# mcm-3 – DNA helicase, Caenorhabditis elegans

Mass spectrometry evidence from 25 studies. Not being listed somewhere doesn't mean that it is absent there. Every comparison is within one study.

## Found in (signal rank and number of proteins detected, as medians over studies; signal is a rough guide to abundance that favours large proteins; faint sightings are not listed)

embryo — no. 200 of 1900 (1 study)
whole animal — no. 820 of 4700 (4 studies, 550 to 1100)
whole organism — no. 1100 of 4100 (6 studies, 710 to 1300)
whole body — no. 1200 of 4900 (6 studies, 190 to 2600)
gonad — no. 940 of 2500 (1 study)
larva — no. 1300 of 3300 (1 study)
whole worm — no. 890 of 1400 (1 study)
young adult — no. 2100 of 5200 (2 studies, 1100 to 3100)
dauer larva — no. 1700 of 3100 (1 study)

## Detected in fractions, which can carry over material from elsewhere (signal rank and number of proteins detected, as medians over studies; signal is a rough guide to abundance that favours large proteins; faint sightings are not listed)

whole animal, insoluble fraction — no. 580 of 3900 (1 study)
whole animal, polysomes — no. 710 of 2900 (1 study)

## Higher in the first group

adult day 10 vs adult day 5 — single whole adult Caenorhabditis elegans worms — 2.1-fold (n=10)
added Sip1 vs no added chaperone — insoluble fraction of lysate from non-synchronized hsp-17 deletion Caenorhabditis elegans heated at 37 °C — 3.2-fold (n=4)
day 15 vs day 1 of adulthood, wild type — whole adult C. elegans worms — 1.6-fold (n=4)
200 µg/mL silica nanoparticles vs water mock control — whole 4-day-old adult Caenorhabditis elegans EG1285 unc-47p::GFP GABAergic reporter worms — 1.9-fold (n=6)
cisplatin (300 ug/ml, 6 h) vs untreated — 1-day-old adult Caenorhabditis elegans wild-type worms — 1.5-fold (n=4)
cisplatin (300 ug/ml, 6 h) vs untreated, in sek-1 mutants — 1-day-old adult Caenorhabditis elegans sek-1 mutant worms — 1.6-fold (n=4)

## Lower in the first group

daf-2(e1370) vs wild type, both at day 15 of adulthood — whole adult C. elegans worms — 1.6-fold (n=4)
tif-1A RNAi vs control RNAi at adult day 12 — whole adult Caenorhabditis elegans worms fed E. coli HT115 — 1.7-fold (n=5)

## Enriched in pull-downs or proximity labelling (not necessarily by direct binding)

anti-Lys48-linked polyubiquitin IP vs anti-FLAG control IP — immunoprecipitates from wild-type Caenorhabditis elegans at day 5 of adulthood — 2.7-fold (n=3)
GCN-1 pull-down vs N2 control — GFP-Trap pull-downs from Caenorhabditis elegans — quantified only in GCN-1 IP (n=3)
UFD-3 TurboID pull-down vs no TurboID control — streptavidin pull-downs from Caenorhabditis elegans worms — 3.6-fold (n=3)
Sip1 pull-down vs pre-immune serum control, at 20 °C — antiserum co-immunoprecipitations from lysate of mixed-stage Caenorhabditis elegans worms — 3.5-fold (n=3)
Hsp16.2 pull-down vs pre-immune serum control, at 20 °C — antiserum co-immunoprecipitations from lysate of mixed-stage Caenorhabditis elegans worms — 4.7-fold (n=3)
Sip1 pull-down vs pre-immune serum control, at 37 °C — antiserum co-immunoprecipitations from lysate of mixed-stage Caenorhabditis elegans worms — 3.7-fold (n=3)
Hsp16.2 pull-down vs pre-immune serum control, at 37 °C — antiserum co-immunoprecipitations from lysate of mixed-stage Caenorhabditis elegans worms — 3.3-fold (n=3)

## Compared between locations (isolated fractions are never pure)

gonad vs intestine, tissue pooled from five worms — Caenorhabditis elegans — 28-fold higher (n=4)